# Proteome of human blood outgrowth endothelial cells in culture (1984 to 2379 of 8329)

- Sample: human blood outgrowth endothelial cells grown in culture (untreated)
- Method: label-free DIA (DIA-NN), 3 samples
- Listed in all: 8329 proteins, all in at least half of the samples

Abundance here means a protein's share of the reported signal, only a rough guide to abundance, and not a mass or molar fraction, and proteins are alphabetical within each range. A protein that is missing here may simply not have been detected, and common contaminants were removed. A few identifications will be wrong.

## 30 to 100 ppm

| Gene name | Protein |
| --- | --- |
| ABHD10 | Palmitoyl-protein thioesterase ABHD10, mitochondrial |
| ABI1 | Abl interactor 1 |
| ACTBL2 | Beta-actin-like protein 2 |
| ADAM9 | Disintegrin and metalloproteinase domain-containing protein 9 |
| ADAMTS1 | A disintegrin and metalloproteinase with thrombospondin motifs 1 |
| ADD1 | Alpha-adducin |
| ADPRS | ADP-ribosylhydrolase ARH3 |
| AFG3L2 | Mitochondrial inner membrane m-AAA protease component AFG3L2 |
| AGO2 | Protein argonaute-2 |
| ALAD | Delta-aminolevulinic acid dehydratase |
| ALDH4A1 | Delta-1-pyrroline-5-carboxylate dehydrogenase, mitochondrial |
| ALDOC | Fructose-bisphosphate aldolase C |
| ANO6 | Anoctamin-6 |
| AP1G2 | AP-1 complex subunit gamma-like 2 |
| ARFGAP1 | ADP-ribosylation factor GTPase-activating protein 1 |
| ARID1B | AT-rich interactive domain-containing protein 1B |
| ARPC1A | Actin-related protein 2/3 complex subunit 1A |
| ARPIN | Arpin |
| ARSB | Arylsulfatase B |
| ASL | Argininosuccinate lyase |
| ATG7 | Ubiquitin-like modifier-activating enzyme ATG7 |
| ATP5IF1 | ATPase inhibitor, mitochondrial |
| ATP5PF | ATP synthase peripheral stalk subunit F6, mitochondrial |
| ATP6V1H | V-type proton ATPase subunit H |
| ATXN10 | Ataxin-10 |
| BACE2 | Beta-secretase 2 |
| BID | BH3-interacting domain death agonist |
| BOP1 | Ribosome biogenesis protein BOP1 |
| BRIX1 | Ribosome biogenesis protein BRX1 homolog |
| CACYBP | Calcyclin-binding protein |
| CAMK2G | Calcium/calmodulin-dependent protein kinase type II subunit gamma |
| CARS2 | Probable cysteine--tRNA ligase, mitochondrial |
| CASP6 | Caspase-6 |
| CCDC124 | Coiled-coil domain-containing protein 124 |
| CCDC22 | Coiled-coil domain-containing protein 22 |
| CCDC93 | Coiled-coil domain-containing protein 93 |
| CCNK | Cyclin-K |
| CCNY | Cyclin-Y |
| CD276 | CD276 antigen |
| CD2AP | CD2-associated protein |
| CDC42BPB | Serine/threonine-protein kinase MRCK beta |
| CDIPT | CDP-diacylglycerol--inositol 3-phosphatidyltransferase |
| CDK5RAP3 | CDK5 regulatory subunit-associated protein 3 |
| CFAP20 | Cilia- and flagella-associated protein 20 |
| CHD4 | Chromodomain-helicase-DNA-binding protein 4 |
| CHID1 | Chitinase domain-containing protein 1 |
| CHMP1B | Charged multivesicular body protein 1b |
| CHORDC1 | Cysteine and histidine-rich domain-containing protein 1 |
| CHP1 | Calcineurin B homologous protein 1 |
| CIAO2B | Cytosolic iron-sulfur assembly component 2B |
| CIAPIN1 | Anamorsin |
| CKAP5 | Cytoskeleton-associated protein 5 |
| CLNS1A | Methylosome subunit pICln |
| CMC1 | COX assembly mitochondrial protein homolog |
| CNBP | CCHC-type zinc finger nucleic acid binding protein |
| CNOT1 | CCR4-NOT transcription complex subunit 1 |
| CNRIP1 | CB1 cannabinoid receptor-interacting protein 1 |
| COA3 | Cytochrome c oxidase assembly factor 3 homolog, mitochondrial |
| COPS5 | COP9 signalosome complex subunit 5 |
| COPS7A | COP9 signalosome complex subunit 7a |
| COPS8 | COP9 signalosome complex subunit 8 |
| CORO7 | Coronin-7 |
| CPD | Carboxypeptidase D |
| CPQ | Carboxypeptidase Q |
| CRELD2 | Protein disulfide isomerase CRELD2 |
| CSNK2A2 | Casein kinase II subunit alpha' |
| CST3 | Cystatin-C |
| CUL1 | Cullin-1 |
| CUL2 | Cullin-2 |
| CYRIA | CYFIP-related Rac1 interactor A |
| DAPK3 | Death-associated protein kinase 3 |
| DCTN4 | Dynactin subunit 4 |
| DDI2 | Protein DDI1 homolog 2 |
| DDX46 | Probable ATP-dependent RNA helicase DDX46 |
| DHCR7 | 7-dehydrocholesterol reductase |
| DIABLO | Diablo IAP-binding mitochondrial protein |
| DIAPH1 | Protein diaphanous homolog 1 |
| DNAJB1 | DnaJ homolog subfamily B member 1 |
| DNAJC1 | DnaJ homolog subfamily C member 1 |
| DNAJC13 | DnaJ homolog subfamily C member 13 |
| DPP9 | Dipeptidyl peptidase 9 |
| DPY19L1 | Protein C-mannosyl-transferase DPY19L1 |
| DRAP1 | Dr1-associated corepressor |
| ECI1 | Enoyl-CoA delta isomerase 1, mitochondrial |
| ECI2 | Enoyl-CoA delta isomerase 2 |
| EGLN1 | Egl nine homolog 1 |
| EHD3 | EH domain-containing protein 3 |
| EIF1AX | Eukaryotic translation initiation factor 1A, X-chromosomal |
| EIF1B/EIF1 | Eukaryotic translation initiation factor 1b |
| EIF2AK2 | Interferon-induced, double-stranded RNA-activated protein kinase |
| EIF2B3 | Translation initiation factor eIF2B subunit gamma |
| EIF2B5 | Translation initiation factor eIF2B subunit epsilon |
| ELAC2 | Zinc phosphodiesterase ELAC protein 2 |
| EMC1 | ER membrane protein complex subunit 1 |
| EMC4 | ER membrane protein complex subunit 4 |
| EMC8 | ER membrane protein complex subunit 8 |
| ENO2 | Gamma-enolase |
| ENY2 | Transcription and mRNA export factor ENY2 |
| ERI3 | ERI1 exoribonuclease 3 |
| ERLIN1 | Erlin-1 |
| EXOC3 | Exocyst complex component 3 |
| EXOC8 | Exocyst complex component 8 |
| EXOSC6 | Exosome complex component MTR3 |
| F13A1 | Coagulation factor XIII A chain |
| FAHD2B/FAHD2A | Oxaloacetate tautomerase FAHD2B, mitochondrial |
| FAM3C | Protein FAM3C |
| FBLL1/FBL | RNA 2'-O-methyltransferase FBLL1 |
| FIP1L1 | Pre-mRNA 3'-end-processing factor FIP1 |
| FKBP14 | Peptidyl-prolyl cis-trans isomerase FKBP14 |
| FKBP8 | Peptidyl-prolyl cis-trans isomerase FKBP8 |
| FMNL3 | Formin-like protein 3 |
| FNBP1L | Formin-binding protein 1-like |
| FNTA | Protein farnesyltransferase/geranylgeranyltransferase type-1 subunit alpha |
| FRYL | Protein furry homolog-like |
| FTH1 | Ferritin heavy chain |
| GAPVD1 | GTPase-activating protein and VPS9 domain-containing protein 1 |
| GATD1 | Glutamine amidotransferase-like class 1 domain-containing protein 1 |
| GBF1 | Golgi-specific brefeldin A-resistance guanine nucleotide exchange factor 1 |
| GBP2 | Guanylate-binding protein 2 |
| GCLM | Glutamate--cysteine ligase regulatory subunit |
| GIMAP1 | GTPase IMAP family member 1 |
| GIMAP7 | GTPase IMAP family member 7 |
| GIMAP8 | GTPase IMAP family member 8 |
| GIPC1 | PDZ domain-containing protein GIPC1 |
| GJA1 | Gap junction alpha-1 protein |
| GMPPA | Mannose-1-phosphate guanylyltransferase regulatory subunit alpha |
| GMPR2 | GMP reductase 2 |
| GNA13 | Guanine nucleotide-binding protein subunit alpha-13 |
| GNG11 | Guanine nucleotide-binding protein G(I)/G(S)/G(O) subunit gamma-11 |
| GNL3 | Guanine nucleotide-binding protein-like 3 |
| GPD2 | Glycerol-3-phosphate dehydrogenase, mitochondrial |
| GRIPAP1 | GRIP1-associated protein 1 |
| GSPT2 | Eukaryotic peptide chain release factor GTP-binding subunit ERF3B |
| GTPBP1 | GTP-binding protein 1 |
| GTPBP4 | GTP-binding protein 4 |
| HCFC2 | Host cell factor 2 |
| HDAC1 | Histone deacetylase 1 |
| HDGFL2 | Hepatoma-derived growth factor-related protein 2 |
| HDGFL3 | Hepatoma-derived growth factor-related protein 3 |
| HECTD1 | E3 ubiquitin-protein ligase HECTD1 |
| HECTD3 | E3 ubiquitin-protein ligase HECTD3 |
| HLA-B | HLA class I histocompatibility antigen, B alpha chain |
| HMGB2 | High mobility group protein B2 |
| HRAS | GTPase HRas |
| HSBP1 | Heat shock factor-binding protein 1 |
| HSDL2 | Hydroxysteroid dehydrogenase-like protein 2 |
| HSPA13 | Heat shock 70 kDa protein 13 |
| HSPB8 | Heat shock protein beta-8 |
| HYAL2 | Hyaluronidase-2 |
| IBA57 | Iron-sulfur cluster assembly factor IBA57, mitochondrial |
| ICMT | Protein-S-isoprenylcysteine O-methyltransferase |
| IFITM1/IFITM3/IFITM2 | Interferon-induced transmembrane protein 1 |
| IGBP1 | Immunoglobulin-binding protein 1 |
| IGFBP4 | Insulin-like growth factor-binding protein 4 |
| IMPA1 | Inositol monophosphatase 1 |
| IMPDH1 | Inosine-5'-monophosphate dehydrogenase 1 |
| IQGAP2 | Ras GTPase-activating-like protein IQGAP2 |
| ISOC1 | Isochorismatase domain-containing protein 1 |
| ISOC2 | Isochorismatase domain-containing protein 2 |
| ITGA3 | Integrin alpha-3 |
| IVD | Isovaleryl-CoA dehydrogenase, mitochondrial |
| JAM3 | Junctional adhesion molecule C |
| KANK3 | KN motif and ankyrin repeat domain-containing protein 3 |
| KDM5C | Lysine-specific demethylase 5C |
| KDSR | 3-ketodihydrosphingosine reductase |
| KIF13A | Kinesin-like protein KIF13A |
| KPNA1 | Importin subunit alpha-5 |
| LGALS9 | Galectin-9 |
| LMAN2L | VIP36-like protein |
| LMF2 | Lipase maturation factor 2 |
| LRPAP1 | Alpha-2-macroglobulin receptor-associated protein |
| LRRC8A | Volume-regulated anion channel subunit LRRC8A |
| LSM12 | Protein LSM12 |
| LSS | Lanosterol synthase |
| LTBP2 | Latent-transforming growth factor beta-binding protein 2 |
| LUZP1 | Leucine zipper protein 1 |
| MAN2B2 | Epididymis-specific alpha-mannosidase |
| MAOA | Amine oxidase [flavin-containing] A |
| MAP2K2 | Dual specificity mitogen-activated protein kinase kinase 2 |
| MAP7D1 | MAP7 domain-containing protein 1 |
| MAPRE2 | Microtubule-associated protein RP/EB family member 2 |
| MATN2 | Matrilin-2 |
| MBNL1 | Muscleblind-like protein 1 |
| ME1 | NADP-dependent malic enzyme |
| MEMO1 | Protein MEMO1 |
| MESD | LRP chaperone MESD |
| METAP1 | Methionine aminopeptidase 1 |
| MIA3 | Transport and Golgi organization protein 1 homolog |
| MICOS13 | MICOS complex subunit MIC13 |
| MIEN1 | Migration and invasion enhancer 1 |
| MIX23 | Protein MIX23 |
| MMS19 | MMS19 nucleotide excision repair protein homolog |
| MRPL11 | Large ribosomal subunit protein uL11m |
| MRPL22 | Large ribosomal subunit protein uL22m |
| MRPL34 | Large ribosomal subunit protein bL34m |
| MRPL38 | Large ribosomal subunit protein mL38 |
| MRPL50 | Large ribosomal subunit protein mL50 |
| MRPS18A | Large ribosomal subunit protein mL66 |
| MTMR12 | Myotubularin-related protein 12 |
| MTX1 | Metaxin-1 |
| MYCBP | c-Myc-binding protein |
| MYLK | Myosin light chain kinase, smooth muscle |
| MYO1E | Unconventional myosin-Ie |
| MYO5B/MYO5A | Unconventional myosin-Vb |
| NAA10 | N-alpha-acetyltransferase 10 |
| NAPG | Gamma-soluble NSF attachment protein |
| NCBP1 | Nuclear cap-binding protein subunit 1 |
| NCOA5 | Nuclear receptor coactivator 5 |
| NCOR2 | Nuclear receptor corepressor 2 |
| NDC80 | Kinetochore protein NDC80 homolog |
| NDUFA12 | NADH dehydrogenase [ubiquinone] 1 alpha subcomplex subunit 12 |
| NDUFA13 | NADH dehydrogenase [ubiquinone] 1 alpha subcomplex subunit 13 |
| NDUFA5 | NADH dehydrogenase [ubiquinone] 1 alpha subcomplex subunit 5 |
| NDUFB4 | NADH dehydrogenase [ubiquinone] 1 beta subcomplex subunit 4 |
| NDUFB6 | NADH dehydrogenase [ubiquinone] 1 beta subcomplex subunit 6 |
| NDUFC2 | NADH dehydrogenase [ubiquinone] 1 subunit C2 |
| NDUFS2 | NADH dehydrogenase [ubiquinone] iron-sulfur protein 2, mitochondrial |
| NIPSNAP3A | Protein NipSnap homolog 3A |
| NLN | Neurolysin, mitochondrial |
| NOP2 | 28S rRNA (cytosine(4447)-C(5))-methyltransferase |
| NOVA2 | RNA-binding protein Nova-2 |
| NRDC | Nardilysin |
| NRP2 | Neuropilin-2 |
| NTMT1 | N-terminal Xaa-Pro-Lys N-methyltransferase 1 |
| NUBP2 | Cytosolic Fe-S cluster assembly factor NUBP2 |
| NUDT14 | Uridine diphosphate glucose pyrophosphatase NUDT14 |
| NUDT2 | Bis(5'-nucleosyl)-tetraphosphatase [asymmetrical] |
| NUMB | Protein numb homolog |
| NUP43 | Nucleoporin Nup43 |
| NUP54 | Nucleoporin p54 |
| NUP85 | Nuclear pore complex protein Nup85 |
| OGT | UDP-N-acetylglucosamine--peptide N-acetylglucosaminyltransferase 110 kDa subunit |
| OSGEP | tRNA N6-adenosine threonylcarbamoyltransferase |
| P2RX4 | P2X purinoceptor 4 |
| PACC1 | Proton-activated chloride channel |
| PAK4 | Serine/threonine-protein kinase PAK 4 |
| PALLD | Palladin |
| PARP4 | Protein mono-ADP-ribosyltransferase PARP4 |
| PAXBP1 | PAX3- and PAX7-binding protein 1 |
| PBDC1 | Protein PBDC1 |
| PCDH12 | Protocadherin-12 |
| PCNP | PEST proteolytic signal-containing nuclear protein |
| PDXDC1 | Pyridoxal-dependent decarboxylase domain-containing protein 1 |
| PEF1 | Peflin |
| PES1 | Pescadillo homolog |
| PGGHG | Protein-glucosylgalactosylhydroxylysine glucosidase |
| PICALM | Phosphatidylinositol-binding clathrin assembly protein |
| PIEZO1 | Piezo-type mechanosensitive ion channel component 1 |
| PIGT | GPI-anchor transamidase component PIGT |
| PKLR | Pyruvate kinase PKLR |
| PKN1 | Serine/threonine-protein kinase N1 |
| PLAA | Phospholipase A-2-activating protein |
| PLCB3 | 1-phosphatidylinositol 4,5-bisphosphate phosphodiesterase beta-3 |
| PLXNA2 | Plexin-A2 |
| PMPCB | Mitochondrial-processing peptidase subunit beta |
| PMVK | Phosphomevalonate kinase |
| PNPLA6 | Patatin-like phospholipase domain-containing protein 6 |
| POGLUT1 | Protein O-glucosyltransferase 1 |
| PPIE | Peptidyl-prolyl cis-trans isomerase E |
| PPIF | Peptidyl-prolyl cis-trans isomerase F, mitochondrial |
| PPP1R13L | RelA-associated inhibitor |
| PPP2R5D | Serine/threonine-protein phosphatase 2A 56 kDa regulatory subunit delta isoform |
| PPP4C | Serine/threonine-protein phosphatase 4 catalytic subunit |
| PPP5C | Serine/threonine-protein phosphatase 5 |
| PRKCA | Protein kinase C alpha type |
| PRPF31 | U4/U6 small nuclear ribonucleoprotein Prp31 |
| PRPS2/PRPS1 | Ribose-phosphate pyrophosphokinase 2 |
| PSMB8 | Proteasome subunit beta type-8 |
| PSMD10 | 26S proteasome non-ATPase regulatory subunit 10 |
| PSPH | Phosphoserine phosphatase |
| PTPN12 | Tyrosine-protein phosphatase non-receptor type 12 |
| PTPN14 | Tyrosine-protein phosphatase non-receptor type 14 |
| PTPRF | Receptor-type tyrosine-protein phosphatase F |
| PTRH2 | Peptidyl-tRNA hydrolase 2, mitochondrial |
| PURA | Transcriptional activator protein Pur-alpha |
| PYGL | Glycogen phosphorylase, liver form |
| QSOX2 | Sulfhydryl oxidase 2 |
| RAB27A | Ras-related protein Rab-27A |
| RAB3B | Ras-related protein Rab-3B |
| RANBP6 | Ran-binding protein 6 |
| RBBP9 | Serine hydrolase RBBP9 |
| RBM17 | Splicing factor 45 |
| RBM25 | RNA-binding protein 25 |
| RBMS2 | RNA-binding motif, single-stranded-interacting protein 2 |
| RDH11 | Retinol dehydrogenase 11 |
| REL | Proto-oncogene c-Rel |
| RETREG3 | Reticulophagy regulator 3 |
| RETSAT | All-trans-retinol 13,14-reductase |
| RFTN1 | Raftlin |
| RHEB | GTP-binding protein Rheb |
| RRAGC | Ras-related GTP-binding protein C |
| RUFY1 | RUN and FYVE domain-containing protein 1 |
| SAR1B | Small COPII coat GTPase SAR1B |
| SART3 | Spliceosome associated factor 3, U4/U6 recycling protein |
| SCAMP1 | Secretory carrier-associated membrane protein 1 |
| SCAMP3 | Secretory carrier-associated membrane protein 3 |
| SCAMP4 | Secretory carrier-associated membrane protein 4 |
| SCFD1 | Sec1 family domain-containing protein 1 |
| SCPEP1 | Retinoid-inducible serine carboxypeptidase |
| SDHA | Succinate dehydrogenase [ubiquinone] flavoprotein subunit, mitochondrial |
| SDHB | Succinate dehydrogenase [ubiquinone] iron-sulfur subunit, mitochondrial |
| SEC24B | Protein transport protein Sec24B |
| SEL1L | Protein sel-1 homolog 1 |
| SEMA6B | Semaphorin-6B |
| SEPHS1 | Selenide, water dikinase 1 |
| SEPTIN8 | Septin-8 |
| SF3B5 | Splicing factor 3B subunit 5 |
| SHANK3 | SH3 and multiple ankyrin repeat domains protein 3 |
| SHOC2 | Leucine-rich repeat protein SHOC-2 |
| SKIC2 | Superkiller complex protein 2 |
| SKIC8 | Superkiller complex protein 8 |
| SLC12A2 | Solute carrier family 12 member 2 |
| SLC17A5 | Sialin |
| SLC33A1 | Acetyl-coenzyme A transporter 1 |
| SLC35B2 | Adenosine 3'-phospho 5'-phosphosulfate transporter 1 |
| SLK | STE20-like serine/threonine-protein kinase |
| SMDT1 | Essential MCU regulator, mitochondrial |
| SMPD1 | Sphingomyelin phosphodiesterase |
| SNRK | SNF-related serine/threonine-protein kinase |
| SNRNP40 | U5 small nuclear ribonucleoprotein 40 kDa protein |
| SNRPB2 | U2 small nuclear ribonucleoprotein B'' |
| SNW1 | SNW domain-containing protein 1 |
| SON | Protein SON |
| SPART | Spartin |
| SPTBN2 | Spectrin beta chain, non-erythrocytic 2 |
| SPTLC2 | Serine palmitoyltransferase 2 |
| SRGN | Serglycin |
| SRP68 | Signal recognition particle subunit SRP68 |
| SRPRA | Signal recognition particle receptor subunit alpha |
| SRPX2 | Sushi repeat-containing protein SRPX2 |
| STRN | Striatin |
| STUB1 | E3 ubiquitin-protein ligase CHIP |
| SUPT16H | FACT complex subunit SPT16 |
| SVIL | Supervillin |
| SYMPK | Symplekin |
| SYNE2 | Nesprin-2 |
| SYNGR2 | Synaptogyrin-2 |
| TBC1D13 | TBC1 domain family member 13 |
| TBCD | Tubulin-specific chaperone D |
| TBL2 | Transducin beta-like protein 2 |
| TCERG1 | Transcription elongation regulator 1 |
| TENM3 | Teneurin-3 |
| TFPI | Tissue factor pathway inhibitor |
| TGOLN2 | Trans-Golgi network integral membrane protein 2 |
| THOP1 | Thimet oligopeptidase |
| THYN1 | Thymocyte nuclear protein 1 |
| TIMM8A | Mitochondrial import inner membrane translocase subunit Tim8 A |
| TKTL2 | Transketolase-like protein 2 |
| TMBIM1 | Protein lifeguard 3 |
| TMBIM6 | Bax inhibitor 1 |
| TMED1 | Transmembrane emp24 domain-containing protein 1 |
| TMED3 | Transmembrane emp24 domain-containing protein 3 |
| TMED7 | Transmembrane emp24 domain-containing protein 7 |
| TMEM11 | Transmembrane protein 11, mitochondrial |
| TMEM256 | Transmembrane protein 256 |
| TMEM263 | Transmembrane protein 263 |
| TNFAIP2 | Tumor necrosis factor alpha-induced protein 2 |
| TP53I11 | Tumor protein p53-inducible protein 11 |
| TRAPPC1 | Trafficking protein particle complex subunit 1 |
| TRIM22 | E3 ubiquitin-protein ligase TRIM22 |
| TRIP6 | Thyroid receptor-interacting protein 6 |
| TRIR | Telomerase RNA component interacting RNase |
| TRPV2 | Transient receptor potential cation channel subfamily V member 2 |
| TSFM | Elongation factor Ts, mitochondrial |
| TSG101 | Tumor susceptibility gene 101 protein |
| TSPAN9 | Tetraspanin-9 |
| TXNDC9 | Thioredoxin domain-containing protein 9 |
| UBE2H | Ubiquitin-conjugating enzyme E2 H |
| UBTD2/UBTD1 | Ubiquitin domain-containing protein 2 |
| UBXN4 | UBX domain-containing protein 4 |
| UCHL5 | Ubiquitin carboxyl-terminal hydrolase isozyme L5 |
| UFL1 | E3 UFM1-protein ligase 1 |
| UPP1 | Uridine phosphorylase 1 |
| UQCRH | Cytochrome b-c1 complex subunit 6, mitochondrial |
| USP39 | Ubiquitin carboxyl-terminal hydrolase 39 |
| USP47 | Ubiquitin carboxyl-terminal hydrolase 47 |
| USP7 | Ubiquitin carboxyl-terminal hydrolase 7 |
| USP9X | Ubiquitin carboxyl-terminal hydrolase 9X |
| VAC14 | Protein VAC14 homolog |
| VAV2 | Guanine nucleotide exchange factor VAV2 |
| VMP1 | Vacuole membrane protein 1 |
| VPS18 | Vacuolar protein sorting-associated protein 18 homolog |
| VPS35L | VPS35 endosomal protein-sorting factor-like |
| VTI1B | Vesicle transport through interaction with t-SNAREs homolog 1B |
| VWA5A | von Willebrand factor A domain-containing protein 5A |
| WDR18 | WD repeat-containing protein 18 |
| WNK1 | Serine/threonine-protein kinase WNK1 |
| XPOT | Exportin-T |
| XRN2 | 5'-3' exoribonuclease 2 |
| YIF1A | Protein YIF1A |
| YIPF4 | Protein YIPF4 |
| ZC3HAV1 | Zinc finger CCCH-type antiviral protein 1 |
| ZC3HAV1L | Zinc finger CCCH-type antiviral protein 1-like |
| ZFPL1 | Zinc finger protein-like 1 |
| ZFR | Zinc finger RNA-binding protein |
| ZNRD2 | Protein ZNRD2 |